## endoplasmic reticulum resident protein 44 precursor (NP_001131101), Sus scrofa

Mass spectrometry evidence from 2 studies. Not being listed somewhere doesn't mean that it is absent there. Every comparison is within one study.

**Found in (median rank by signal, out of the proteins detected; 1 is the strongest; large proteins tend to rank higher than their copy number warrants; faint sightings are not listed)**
- adenohypophysis [rank 480 of 2600 (1 study)]
- liver [rank 460 of 1500 (1 study)]

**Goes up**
- liver of two-year-old female pigs | MIDY (mutant INS gene induced diabetes) vs wild type | 1.6-fold (n=4)